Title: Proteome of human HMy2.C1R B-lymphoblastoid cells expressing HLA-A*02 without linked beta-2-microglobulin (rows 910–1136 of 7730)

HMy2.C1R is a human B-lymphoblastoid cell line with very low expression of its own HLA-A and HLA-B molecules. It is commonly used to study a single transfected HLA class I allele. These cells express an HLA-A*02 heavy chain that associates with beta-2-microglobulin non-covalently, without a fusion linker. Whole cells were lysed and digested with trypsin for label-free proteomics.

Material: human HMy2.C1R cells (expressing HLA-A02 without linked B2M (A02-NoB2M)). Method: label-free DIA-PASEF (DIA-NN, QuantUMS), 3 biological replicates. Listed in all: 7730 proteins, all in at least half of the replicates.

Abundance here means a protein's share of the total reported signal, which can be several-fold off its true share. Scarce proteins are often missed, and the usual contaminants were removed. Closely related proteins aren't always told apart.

- PSMC4 (26S proteasome regulatory subunit 6B) [0.023%]
- ELOC (Elongin-C) [0.023%]
- CLASP1 (CLIP-associating protein 1) [0.023%]
- GNAI3 (Guanine nucleotide-binding protein G(i) subunit alpha-3) [0.023%]
- MCCC2 (Methylcrotonoyl-CoA carboxylase beta chain, mitochondrial) [0.023%]
- KCNAB2 (Voltage-gated potassium channel subunit beta-2) [0.023%]
- SF3B4 (Splicing factor 3B subunit 4) [0.023%]
- IPO7 (Importin-7) [0.023%]
- CKAP4 (Cytoskeleton-associated protein 4) [0.023%]
- LAMTOR3 (Ragulator complex protein LAMTOR3) [0.023%]
- RBBP4 (Histone-binding protein RBBP4) [0.023%]
- SYAP1 (Synapse-associated protein 1) [0.023%]
- SUMF2 (Inactive C-alpha-formylglycine-generating enzyme 2) [0.023%]
- SMARCA5 (SWI/SNF-related matrix-associated actin-dependent regulator of chromatin subfamily A member 5) [0.023%]
- TMX1 (Thioredoxin-related transmembrane protein 1) [0.023%]
- UGGT1 (UDP-glucose:glycoprotein glucosyltransferase 1) [0.023%]
- YBX3 (Y-box-binding protein 3) [0.023%]
- RPA2 (Replication protein A 32 kDa subunit) [0.023%]
- BRI3BP (BRI3-binding protein) [0.023%]
- RTN4 (Reticulon-4) [0.023%]
- EIF5 (Eukaryotic translation initiation factor 5) [0.023%]
- DCPS (m7GpppX diphosphatase) [0.023%]
- ABCF1 (ATP-binding cassette sub-family F member 1) [0.023%]
- GTPBP4 (GTP-binding protein 4) [0.023%]
- PRKAR1A (cAMP-dependent protein kinase type I-alpha regulatory subunit) [0.022%]
- ERAP2 (Endoplasmic reticulum aminopeptidase 2) [0.022%]
- TRMT6 (tRNA (adenine(58)-N(1))-methyltransferase non-catalytic subunit TRM6) [0.022%]
- PRKACA (cAMP-dependent protein kinase catalytic subunit alpha) [0.022%]
- WDR3 (WD repeat-containing protein 3) [0.022%]
- PSMA3 (Proteasome subunit alpha type-3) [0.022%]
- PSPC1 (Paraspeckle component 1) [0.022%]
- GMFG (Glia maturation factor gamma) [0.022%]
- CISD2 (CDGSH iron-sulfur domain-containing protein 2) [0.022%]
- ABHD12 (Lysophosphatidylserine lipase ABHD12) [0.022%]
- LYPLA1 (Acyl-protein thioesterase 1) [0.022%]
- PFKL (ATP-dependent 6-phosphofructokinase, liver type) [0.022%]
- PGRMC2 (Membrane-associated progesterone receptor component 2) [0.022%]
- SEC23B (Protein transport protein Sec23B) [0.022%]
- PREP (Prolyl endopeptidase) [0.022%]
- PDS5B (Sister chromatid cohesion protein PDS5 homolog B) [0.022%]
- RAB14 (Ras-related protein Rab-14) [0.022%]
- ADA (Adenosine deaminase) [0.022%]
- DNAJC7 (DnaJ homolog subfamily C member 7) [0.022%]
- CAPN1 (Calpain-1 catalytic subunit) [0.022%]
- DLST (Dihydrolipoyllysine-residue succinyltransferase component of 2-oxoglutarate dehydrogenase complex, mitochondrial) [0.022%]
- SPCS1 (Signal peptidase complex subunit 1) [0.022%]
- NDUFA9 (NADH dehydrogenase [ubiquinone] 1 alpha subcomplex subunit 9, mitochondrial) [0.022%]
- LGALS3 (Galectin-3) [0.022%]
- RDX (Radixin) [0.022%]
- NAA15 (N-alpha-acetyltransferase 15, NatA auxiliary subunit) [0.022%]
- XRN2 (5'-3' exoribonuclease 2) [0.022%]
- GPX1 (Glutathione peroxidase 1) [0.022%]
- RNPS1 (RNA-binding protein with serine-rich domain 1) [0.022%]
- CHTOP (Chromatin target of PRMT1 protein) [0.022%]
- ALDH18A1 (Delta-1-pyrroline-5-carboxylate synthase) [0.022%]
- PSMB5 (Proteasome subunit beta type-5) [0.022%]
- SNRNP200 (U5 small nuclear ribonucleoprotein 200 kDa helicase) [0.022%]
- NEDD8 (Ubiquitin-like protein NEDD8) [0.022%]
- MTA2 (Metastasis-associated protein MTA2) [0.022%]
- SKIC8 (Superkiller complex protein 8) [0.022%]
- STAT3 (Signal transducer and activator of transcription 3) [0.022%]
- TUBB2A (Tubulin beta-2A chain) [0.022%]
- MTREX (Exosome RNA helicase MTR4) [0.022%]
- RPF2 (Ribosome production factor 2 homolog) [0.022%]
- SLTM (SAFB-like transcription modulator) [0.021%]
- SDHA (Succinate dehydrogenase [ubiquinone] flavoprotein subunit, mitochondrial) [0.021%]
- PRKDC (DNA-dependent protein kinase catalytic subunit) [0.021%]
- PSMD5 (26S proteasome non-ATPase regulatory subunit 5) [0.021%]
- DARS2 (Aspartate--tRNA ligase, mitochondrial) [0.021%]
- SH3GLB2 (Endophilin-B2) [0.021%]
- RGS10 (Regulator of G-protein signaling 10) [0.021%]
- THRAP3 (Thyroid hormone receptor-associated protein 3) [0.021%]
- SNRPB2 (U2 small nuclear ribonucleoprotein B'') [0.021%]
- PSMD14 (26S proteasome non-ATPase regulatory subunit 14) [0.021%]
- SORD (Sorbitol dehydrogenase) [0.021%]
- AP1M1 (AP-1 complex subunit mu-1) [0.021%]
- FAM162A (Protein FAM162A) [0.021%]
- PITPNB (Phosphatidylinositol transfer protein beta isoform) [0.021%]
- FKBP8 (Peptidyl-prolyl cis-trans isomerase FKBP8) [0.021%]
- CAPG (Macrophage-capping protein) [0.021%]
- ATP5ME (ATP synthase F(0) complex subunit e, mitochondrial) [0.021%]
- ZYX (Zyxin) [0.021%]
- USP5 (Ubiquitin carboxyl-terminal hydrolase 5) [0.021%]
- NCF1 (Neutrophil cytosol factor 1) [0.021%]
- SERPINH1 (Serpin H1) [0.021%]
- MPC2 (Mitochondrial pyruvate carrier 2) [0.021%]
- PWP2 (Periodic tryptophan protein 2 homolog) [0.021%]
- DEK (Protein DEK) [0.021%]
- UBAP2L (Ubiquitin-associated protein 2-like) [0.021%]
- MRTO4 (mRNA turnover protein 4 homolog) [0.021%]
- VPS29 (Vacuolar protein sorting-associated protein 29) [0.021%]
- PFKM (ATP-dependent 6-phosphofructokinase, muscle type) [0.021%]
- DNAJA1 (DnaJ homolog subfamily A member 1) [0.021%]
- SELENOF (Selenoprotein F) [0.021%]
- SCP2 (Sterol carrier protein 2) [0.021%]
- NASP (Nuclear autoantigenic sperm protein) [0.021%]
- RRBP1 (Ribosome-binding protein 1) [0.021%]
- ATP2A2 (Sarcoplasmic/endoplasmic reticulum calcium ATPase 2) [0.021%]
- PON2 (Serum paraoxonase/arylesterase 2) [0.021%]
- MCM2 (DNA replication licensing factor MCM2) [0.021%]
- SLC16A3 (Monocarboxylate transporter 4) [0.021%]
- EIF4A2 (Eukaryotic initiation factor 4A-II) [0.021%]
- ARF4 (ADP-ribosylation factor 4) [0.021%]
- MCTS1 (Malignant T-cell-amplified sequence 1) [0.021%]
- PGRMC1 (Membrane-associated progesterone receptor component 1) [0.021%]
- NOL6 (Nucleolar protein 6) [0.02%]
- APEX1 (DNA repair nuclease/redox regulator APEX1) [0.02%]
- PYGB (Glycogen phosphorylase, brain form) [0.02%]
- ARL8B (ADP-ribosylation factor-like protein 8B) [0.02%]
- WBP2 (WW domain-binding protein 2) [0.02%]
- ADH5 (Alcohol dehydrogenase class-3) [0.02%]
- NPM3 (Nucleoplasmin-3) [0.02%]
- MYCBP (c-Myc-binding protein) [0.02%]
- GGCT (Gamma-glutamylcyclotransferase) [0.02%]
- S100A6 (Protein S100-A6) [0.02%]
- CCDC124 (Coiled-coil domain-containing protein 124) [0.02%]
- UTP20 (Small subunit processome component 20 homolog) [0.02%]
- RECQL (ATP-dependent DNA helicase Q1) [0.02%]
- SEPTIN6 (Septin-6) [0.02%]
- CCDC47 (PAT complex subunit CCDC47) [0.02%]
- GATD3 (Glutamine amidotransferase-like class 1 domain-containing protein 3, mitochondrial) [0.02%]
- SAMM50 (Sorting and assembly machinery component 50 homolog) [0.02%]
- PIN1 (Peptidyl-prolyl cis-trans isomerase NIMA-interacting 1) [0.02%]
- CPSF6 (Cleavage and polyadenylation specificity factor subunit 6) [0.02%]
- SUCLG1 (Succinate--CoA ligase [ADP/GDP-forming] subunit alpha, mitochondrial) [0.02%]
- PDCD6IP (Programmed cell death 6-interacting protein) [0.02%]
- SSR1 (Translocon-associated protein subunit alpha) [0.02%]
- ISOC1 (Isochorismatase domain-containing protein 1) [0.02%]
- CAMK2D (Calcium/calmodulin-dependent protein kinase type II subunit delta) [0.02%]
- ADSS2 (Adenylosuccinate synthetase isozyme 2) [0.02%]
- CRYZ (Quinone oxidoreductase) [0.02%]
- SLC25A1 (Tricarboxylate transport protein, mitochondrial) [0.02%]
- H3C1/H3C15/H3-4 (Histone H3.1) [0.02%]
- SRRM2 (Serine/arginine repetitive matrix protein 2) [0.02%]
- DENR (Density-regulated protein) [0.02%]
- UTP15 (U3 small nucleolar RNA-associated protein 15 homolog) [0.02%]
- PSMD1 (26S proteasome non-ATPase regulatory subunit 1) [0.02%]
- SPCS3 (Signal peptidase complex subunit 3) [0.02%]
- CSNK2B (Casein kinase II subunit beta) [0.02%]
- PSMB9 (Proteasome subunit beta type-9) [0.02%]
- BPNT1 (3'(2'),5'-bisphosphate nucleotidase 1) [0.02%]
- NDUFA4 (Cytochrome c oxidase subunit NDUFA4) [0.02%]
- UQCRFS1 (Cytochrome b-c1 complex subunit Rieske, mitochondrial) [0.02%]
- GLRX3 (Glutaredoxin-3) [0.02%]
- KMT2A (Histone-lysine N-methyltransferase 2A) [0.02%]
- CSRP1 (Cysteine and glycine-rich protein 1) [0.02%]
- THOC3 (THO complex subunit 3) [0.02%]
- COX6C (Cytochrome c oxidase subunit 6C) [0.02%]
- MYO1G (Unconventional myosin-Ig) [0.02%]
- NDUFV2 (NADH dehydrogenase [ubiquinone] flavoprotein 2, mitochondrial) [0.02%]
- STK4 (Serine/threonine-protein kinase 4) [0.02%]
- RPL35A (Large ribosomal subunit protein eL33) [0.02%]
- LETM1 (Mitochondrial proton/calcium exchanger protein) [0.02%]
- UQCRB (Cytochrome b-c1 complex subunit 7) [0.02%]
- PGAM5 (Serine/threonine-protein phosphatase PGAM5, mitochondrial) [0.02%]
- CUTA (Protein CutA) [0.02%]
- MCM4 (DNA replication licensing factor MCM4) [0.02%]
- ICAM1 (Intercellular adhesion molecule 1) [0.02%]
- HDHD5 (Haloacid dehalogenase-like hydrolase domain-containing 5) [0.02%]
- PPP2R5D (Serine/threonine-protein phosphatase 2A 56 kDa regulatory subunit delta isoform) [0.02%]
- CCAR2 (Cell cycle and apoptosis regulator protein 2) [0.02%]
- DYNLRB1 (Dynein light chain roadblock-type 1) [0.02%]
- TCEA1 (Transcription elongation factor A protein 1) [0.02%]
- EP400 (E1A-binding protein p400) [0.02%]
- CHAMP1 (Chromosome alignment-maintaining phosphoprotein 1) [0.02%]
- TTC4 (Tetratricopeptide repeat protein 4) [0.019%]
- NQO1 (NAD(P)H dehydrogenase [quinone] 1) [0.019%]
- VRK1 (Serine/threonine-protein kinase VRK1) [0.019%]
- LTA4H (Leukotriene A-4 hydrolase) [0.019%]
- PICALM (Phosphatidylinositol-binding clathrin assembly protein) [0.019%]
- SOD2 (Superoxide dismutase [Mn], mitochondrial) [0.019%]
- RER1 (Protein RER1) [0.019%]
- ITGA4 (Integrin alpha-4) [0.019%]
- UBAP2 (Ubiquitin-associated protein 2) [0.019%]
- ACSL3 (Fatty acid CoA ligase Acsl3) [0.019%]
- PIP4K2A (Phosphatidylinositol 5-phosphate 4-kinase type-2 alpha) [0.019%]
- DCTN2 (Dynactin subunit 2) [0.019%]
- SDF2L1 (Stromal cell-derived factor 2-like protein 1) [0.019%]
- NMT1 (Glycylpeptide N-tetradecanoyltransferase 1) [0.019%]
- CDK2 (Cyclin-dependent kinase 2) [0.019%]
- UFL1 (E3 UFM1-protein ligase 1) [0.019%]
- EDC4 (Enhancer of mRNA-decapping protein 4) [0.019%]
- LSM12 (Protein LSM12) [0.019%]
- EIF2AK2 (Interferon-induced, double-stranded RNA-activated protein kinase) [0.019%]
- SLIRP (SRA stem-loop-interacting RNA-binding protein, mitochondrial) [0.019%]
- DPM1 (Dolichol-phosphate mannosyltransferase subunit 1) [0.019%]
- DHCR7 (7-dehydrocholesterol reductase) [0.019%]
- VBP1 (Prefoldin subunit 3) [0.019%]
- BTF3L4 (Transcription factor BTF3 homolog 4) [0.019%]
- SRI (Sorcin) [0.019%]
- ENOPH1 (Enolase-phosphatase E1) [0.019%]
- ASL (Argininosuccinate lyase) [0.019%]
- VARS1 (Valine--tRNA ligase) [0.019%]
- NCAPG (Condensin complex subunit 3) [0.019%]
- KCTD5 (BTB/POZ domain-containing protein KCTD5) [0.019%]
- SF3A2 (Splicing factor 3A subunit 2) [0.019%]
- SUPT16H (FACT complex subunit SPT16) [0.019%]
- KIF2A (Kinesin-like protein KIF2A) [0.019%]
- EDF1 (Endothelial differentiation-related factor 1) [0.019%]
- UBTF (Nucleolar transcription factor 1) [0.019%]
- CLPP (ATP-dependent Clp protease proteolytic subunit, mitochondrial) [0.019%]
- COPZ1 (Coatomer subunit zeta-1) [0.019%]
- LARP1 (La-related protein 1) [0.019%]
- NOC3L (Nucleolar complex protein 3 homolog) [0.019%]
- CNOT8 (CCR4-NOT transcription complex subunit 8) [0.019%]
- EIF3H (Eukaryotic translation initiation factor 3 subunit H) [0.019%]
- ARHGEF1 (Rho guanine nucleotide exchange factor 1) [0.019%]
- SCAMP3 (Secretory carrier-associated membrane protein 3) [0.019%]
- UBQLN4 (Ubiquilin-4) [0.019%]
- TXNDC17 (Thioredoxin domain-containing protein 17) [0.019%]
- RPA1 (Replication protein A 70 kDa DNA-binding subunit) [0.019%]
- BCKDHB (2-oxoisovalerate dehydrogenase subunit beta, mitochondrial) [0.019%]
- THOC2 (THO complex subunit 2) [0.019%]
- BYSL (Bystin) [0.019%]
- GHITM (Growth hormone-inducible transmembrane protein) [0.019%]
- GMFB (Glia maturation factor beta) [0.019%]
- DR1 (Protein Dr1) [0.018%]
- PSMB10 (Proteasome subunit beta type-10) [0.018%]
- ENSA (Alpha-endosulfine) [0.018%]
- GTPBP1 (GTP-binding protein 1) [0.018%]
- CYCS (Cytochrome c) [0.018%]
- SAFB (Scaffold attachment factor B1) [0.018%]
- PDS5A (Sister chromatid cohesion protein PDS5 homolog A) [0.018%]
- XPOT (Exportin-T) [0.018%]
- GSPT2 (Eukaryotic peptide chain release factor GTP-binding subunit ERF3B) [0.018%]
- SCAF8 (SR-related and CTD-associated factor 8) [0.018%]
- RNASEH2C (Ribonuclease H2 subunit C) [0.018%]